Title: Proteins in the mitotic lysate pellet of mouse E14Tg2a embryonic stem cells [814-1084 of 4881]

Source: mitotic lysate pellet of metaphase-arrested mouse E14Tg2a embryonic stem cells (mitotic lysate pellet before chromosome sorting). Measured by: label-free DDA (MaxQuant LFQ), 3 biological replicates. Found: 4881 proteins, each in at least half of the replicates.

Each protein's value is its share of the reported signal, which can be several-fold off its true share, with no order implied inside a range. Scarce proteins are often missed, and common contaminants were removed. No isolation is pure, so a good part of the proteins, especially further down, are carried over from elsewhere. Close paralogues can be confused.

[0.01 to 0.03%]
Abcf1 [Q6P542]; Acot9/Acot10 [Q9R0X4]; Actr2 [P61161]; Adsl [P54822]; Ahdc1 [Q6PAL7]; Aifm1 [Q9Z0X1]; Akr1a1 [Q9JII6]; Akr1b1 [P45376]; Anpep [P97449]; Anxa7 [Q07076]; Api5 [O35841]; Arf1/Arf3 [P84078]; Arglu1 [Q3UL36]; Arhgap21 [Q6DFV3]; Arpc1b [Q9WV32]; Atox1 [O08997].
Atp5f1c [Q91VR2]; Atp5f1d [Q9D3D9]; Atp5pf [P97450]; Atp6v1a [P50516]; Atp6v1b2 [P62814]; Basp1 [Q91XV3]; Bcat2 [O35855]; Birc5 [O70201]; Brwd1 [Q921C3]; Bsg [P18572]; Bub3 [Q9WVA3]; Cars1 [Q9ER72]; Ccdc88c [Q6VGS5]; Cdk11b [P24788]; Cdv3 [Q4VAA2]; Cenpv [Q9CXS4].
Cep55 [Q8BT07]; Cfdp1 [O88271]; Champ1 [Q8K327]; Chd1 [P40201]; Ckap2 [Q3V1H1]; Clasp1 [Q80TV8]; Clic1 [Q9Z1Q5]; Clint1 [Q99KN9]; Cnn3 [Q9DAW9]; Col4a2 [P08122]; Copb1 [Q9JIF7]; Copb2 [O55029]; Copg1 [Q9QZE5]; Cops2 [P61202]; Cops4 [O88544]; Cox17 [P56394].
Cox5b [P19536]; Crnkl1 [P63154]; Ctps1 [P70698]; Cwc22 [Q8C5N3]; Cwf19l2 [Q8BG79]; Cyb5b [Q9CQX2]; Dbn1 [Q9QXS6]; Dcaf13 [Q6PAC3]; Ddx19a [Q61655]; Ddx6 [P54823]; Dek [Q7TNV0]; Dlat [Q8BMF4]; Dld [O08749]; Dlgap5 [Q8K4R9]; Dnaja3 [Q99M87]; Dnajb6 [O54946].
Dnajc10 [Q9DC23]; Dnajc8 [Q6NZB0]; Dppa5a [Q9CQS7]; Dsg2 [O55111]; Dst [Q91ZU6]; Eed [Q921E6]; Efl1 [Q8C0D5]; Eif2a [Q8BJW6]; Eif3e [P60229]; Eif3h [Q91WK2]; Eif3j2 [Q66JS6]; Eif3k [Q9DBZ5]; Eif4e [P63073]; Eif4e2 [Q8BMB3]; Eif4h [Q9WUK2]; Eif6 [O55135].
Eloc [P83940]; Elp3 [Q9CZX0]; Emc8 [O70378]; Enpp3 [Q6DYE8]; Epb41l2 [O70318]; Eral1 [Q9CZU4]; Esf1 [Q3V1V3]; Etfb [Q9DCW4]; Exosc10 [P56960]; Ezh2 [Q61188]; Farsa [Q8C0C7]; Fip1l1 [Q9D824]; Flii [Q9JJ28]; Folr1 [P35846]; Fscn1 [Q61553]; Gar1 [Q9CY66].
Gja1 [P23242]; Glg1 [Q61543]; Glod4 [Q9CPV4]; Gpd2 [Q64521]; Grb10 [Q60760]; Grwd1 [Q810D6]; Gsta4 [P24472]; Gstp1 [P19157]; Gtf2f2 [Q8R0A0]; H1-1 [P43275]; Hars1 [Q61035]; Hirip3 [Q8BLH7]; Hmga1 [P17095]; Hmgcs1 [Q8JZK9]; Hmmr [Q00547]; Hmox1 [P14901].
Hnrnpul1 [Q8VDM6]; Hprt1 [P00493]; Huwe1 [Q7TMY8]; Ide [Q9JHR7]; Idh1 [O88844]; Igf2bp2 [Q5SF07]; Igf2r [Q07113]; Ipo7 [Q9EPL8]; Itga6 [Q61739]; Kif14 [L0N7N1]; Kif15 [Q6P9L6]; Kif20a [P97329]; Kif2c [Q922S8]; Kif4 [P33174]; Kif5b [Q61768]; Kifc1 [Q9QWT9].
Knl1 [Q66JQ7]; Kpna1 [Q60960]; Kpna3 [O35344]; Lama5 [Q61001]; Lmnb2 [P21619]; Lonp1 [Q8CGK3]; LRWD1 [Q8BUI3]; Luc7l3 [Q5SUF2]; Map4 [P27546]; Mapk1 [P63085]; Mdh1 [P14152]; Mta1 [Q8K4B0]; Mtcl1 [Q3UHU5]; Mtdh [Q80WJ7]; Mtx2 [O88441]; Mvp [Q9EQK5].
Myh11 [O08638]; Myo10 [F8VQB6]; Naa15 [Q80UM3]; Nampt [Q99KQ4]; Nap1l4 [Q78ZA7]; Ndc80 [Q9D0F1]; Ndufv1 [Q91YT0]; Nes [Q6P5H2]; Nhp2 [Q9CRB2]; Noc2l [Q9WV70]; Noc3l [Q8VI84]; Noc4l [Q8BHY2]; Nol8 [Q3UHX0]; Nop53 [Q8BK35]; Nsf [P46460]; Nup155 [Q99P88].
Nup62 [Q63850]; Nutf2 [P61971]; Orc2 [Q60862]; P4ha2 [Q60716]; Pard3 [Q99NH2]; Pdap1 [Q3UHX2]; Pdcd6ip [Q9WU78]; Pdk1 [Q8BFP9]; Pdlim7 [Q3TJD7]; Pfdn6 [Q03958]; Pfkl [P12382]; Phip [Q8VDD9]; Plaa [P27612]; Pogz [Q8BZH4]; Polr2b [Q8CFI7]; Ppan [Q91YU8].
Ppm1g [Q61074]; Ppp1cc [P63087]; Ppp1r9b [Q6R891]; Prmt1 [Q9JIF0]; Prmt5 [Q8CIG8]; Prpf3 [Q922U1]; Psma1 [Q9R1P4]; Psma2 [P49722]; Psmd4 [O35226]; Psmd6 [Q99JI4]; Psme3 [P61290]; Puf60 [Q3UEB3]; Pycr2 [Q922Q4]; Rab11b/Rab11a [P46638]; Rad23b [P54728]; Rad50 [P70388].
Rap1b [Q99JI6]; Rbm28 [Q8CGC6]; Rcl1 [Q9JJT0]; Rcn3 [Q8BH97]; Riok1 [Q922Q2]; Rpa2 [Q62193]; Rpa3 [Q9CQ71]; Rpf2 [Q9JJ80]; Rpl38 [Q9JJI8]; Rpl7l1 [Q9D8M4]; Rrm1 [P07742]; Rrp7a [Q9D1C9]; Rtn4 [Q99P72]; Sae1 [Q9R1T2]; Sall1 [Q9ER74]; Sars1 [P26638].
Sdad1 [Q80UZ2]; Septin2 [P42208]; Setx [A2AKX3]; Sf1 [Q64213]; Sf3b6 [P59708]; Shmt1 [P50431]; Slc16a1 [P53986]; Smarcad1 [Q04692]; Smarcd1 [Q61466]; Smpd4 [Q6ZPR5]; Smu1 [Q3UKJ7]; Snrpa [Q62189]; Snrpa1 [P57784]; Snrpd1 [P62315]; Snw1 [Q9CSN1]; Sod2 [P09671].
Srbd1 [Q497V5]; Srm [Q64674]; Srp68 [Q8BMA6]; Srsf9 [Q9D0B0]; Stoml2 [Q99JB2]; Sucla2 [Q9Z2I9]; Suclg2 [Q9Z2I8]; Sun1 [Q9D666]; Supt6h [Q62383]; Surf6 [P70279]; Tcea1 [P10711]; Tcf20 [Q9EPQ8]; Tecr [Q9CY27]; Tet1 [Q3URK3]; Tet2 [Q4JK59]; Tfrc [Q62351].
Thop1 [Q8C1A5]; Timm50 [Q9D880]; Tpd52l2 [Q9CYZ2]; Tpp2 [Q64514]; Trim25 [Q61510]; Trmt112 [Q9DCG9]; Tsnax [Q9QZE7]; Tubb6 [Q922F4]; Txndc5 [Q91W90]; Txnl1 [Q8CDN6]; Txnrd1 [Q9JMH6]; Ubap2 [Q91VX2]; Ube2c [Q9D1C1]; Ube2i [P63280]; Ubr4 [A2AN08]; Uggt1 [Q6P5E4].
Umps [P13439]; Uqcrh [P99028]; Urb1 [Q571H0]; Uso1 [Q9Z1Z0]; Usp9x [P70398]; Utp4 [Q8R2N2]; Utp6 [Q8VCY6]; Vbp1 [P61759]; Xab2 [Q9DCD2]; Xpnpep1 [Q6P1B1]; Xpo5 [Q924C1]; Xrcc5 [P27641]; Xrcc6 [P23475]; Yars1 [Q91WQ3]; Zmym4 [A2A791].